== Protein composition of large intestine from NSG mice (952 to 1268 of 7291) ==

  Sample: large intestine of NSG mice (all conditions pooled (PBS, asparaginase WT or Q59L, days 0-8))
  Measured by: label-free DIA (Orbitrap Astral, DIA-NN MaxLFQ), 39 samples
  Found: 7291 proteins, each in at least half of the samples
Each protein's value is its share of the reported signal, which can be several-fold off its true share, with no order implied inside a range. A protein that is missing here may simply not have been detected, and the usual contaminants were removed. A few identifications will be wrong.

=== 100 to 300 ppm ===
  Aacs
  Abat
  Abcb1a
  Abce1
  Acbd3
  Acot2
  Acox1
  Acsm3
  Ada
  Adsl
  Afg2a
  Afg3l2
  Agpat4
  Ahsa1
  Ak1
  Akr1b1
  Akr1b10
  Aldh18a1
  Aldh1l1
  Aldh3a2
  Alyref
  Anp32e
  Ap1m1
  Ap1m2
  Ap2a2
  Ap2b1
  Arhgap1
  Arpc5l
  Asah1
  Asl
  Atp1b3
  Atp2b1
  Atp2b4
  Atp5mk
  B3gnt7
  Bag2
  Basp1
  Bcam
  Bcap31
  Bclaf1
  Blmh
  Blvra
  Blvrb
  Bub3
  Bzw1
  Cab39
  Calb1
  Capn1
  Capn2
  Caprin1
  Casp1
  Casp3
  Cd2ap
  Cd44
  Cdc37
  Cdipt
  Ces1
  Ces1c
  Cgn
  Ckap4
  Clic4
  Cmbl
  Cnn3
  Cnnm4
  Col12a1
  Col4a2
  Comt
  Cops7a
  Coro2a
  Cox7a1
  Crat
  Crk
  Csde1
  Csnk2a1
  Ctnnal1
  Cyfip1
  Dap3
  Ddah2
  Ddx1
  Ddx19a
  Ddx6
  Dek
  Dhfr
  Dhx15
  Dnajc25
  Dnm2
  Dpp7
  Dsp
  Dync1i2
  Dynlrb1
  Eftud2
  Eif3c
  Eif3d
  Eif3e
  Eif3f
  Eif3g
  Eif3h
  Eif3k
  Eif4a3
  Elob
  Eml1
  Endog
  Epb41l2
  Ephx1
  Erap1
  Exoc5
  F13a1
  Fabp5
  FAM120A
  Fam136a
  Fam162a
  Fam234a
  Fam3b
  Farsa
  Fbn1
  Fdps
  Fkbp3
  Fmo2
  Fn1
  G3bp1
  Galk2
  Galm
  Galnt12
  Gcc2
  Gclc
  Gmps
  Gnpnat1
  Golgb1
  Golph3l
  Gpd1l
  Gpd2
  Gpx2
  Grb2
  Grpel1
  Gspt1
  Gsta3
  Gsta4
  Gstz1
  Hars1
  Hkdc1
  Hm13
  Hnrnpab
  Hnrnph2
  Hnrnpr
  Hpcal1
  Hsd17b12
  Hsd17b13
  Hspb8
  Iars1
  Idi1
  Ilf2
  Impdh2
  Insl5
  Iqgap2
  Isg15
  Isoc1
  Itga5
  Itih3
  Itln1
  Itpa
  Jpt2
  Kgd4
  Kif5b
  Lamb1
  Lamb2
  Lamc1
  Lap3
  Lmo7
  Lmod1
  Lonp1
  Lrpprc
  Lsm3
  Lypla1
  Lzic
  Macroh2a2
  Map2k2
  Mapk1
  Mapk3
  Mcts1
  Mcu
  Me1
  Mesd
  Mia3
  Misp
  Mix23
  Mogs
  Mpi
  Mtatp8
  Mtch2
  Mtdh
  Mtx1
  Mycbp
  Myom2
  Nap1l1
  Naxd
  Naxe
  Nccrp1
  Ndufb4
  Ndufs5
  Ndufs6
  Nedd4
  Nfs1
  Niban1
  Nop58
  Nsdhl
  Nt5c3a
  Nudt2
  Nup93
  Nxn
  Orm1
  Otub1
  Pak2
  Palm
  Parp1
  Parva
  Pc
  Pcnp
  Pdcd5
  Pdcd6ip
  Pde12
  Pdia5
  Pfas
  Pfn2
  Pitpna
  Pklr
  Plcb3
  Plin4
  Pls3
  Pnpo
  Por
  Ppid
  Ppp1r7
  Ppp3ca
  Prep
  Prmt1
  Prpf8
  Psip1
  Psma2
  Psmb10
  Psmb8
  Psmc1
  Psmd1
  Psmd11
  Psmd3
  Psmd7
  Ptgr1
  Ptgr3
  Ptp4a2
  Puf60
  Pura
  QNG1
  Rab18
  Rab21
  Rab3d
  Rabif
  Rars1
  Rbbp7
  Rbmx
  Rcn3
  Rdx
  Reg4
  Rexo2
  Rpl32
  Rps20
  Rps27
  Rps6ka3
  RTRAF
  Ruvbl1
  Sae1
  Samhd1
  Sarnp
  Sbds
  Scg2
  Scpep1
  Sdf2l1
  Sdhc
  Sec22b
  Septin8
  Serpinb5
  Sf3b2
  Sf3b3
  Sfxn3
  Shmt2
  Skt
  Slc16a1
  Slc25a10
  Snrpa1
  Snrpd1
  Snrpe
  Snu13
  Spcs1
  Spr
  Srm
  Strap
  Stx7
  Tbcb
  Tcea1
  Tfg
  Thrap3
  Timm8a1
  Tmed2
  Tmod3
  Tmx2
  Tnks1bp1
  Tomm22
  Tpmt
  Tppp
  Trap1
  Ttn
  Txnrd1
  Ube2i
  Ube2k
  Ugt2b34
  Umps
  Upf1
  Vwa5a
  Xpnpep1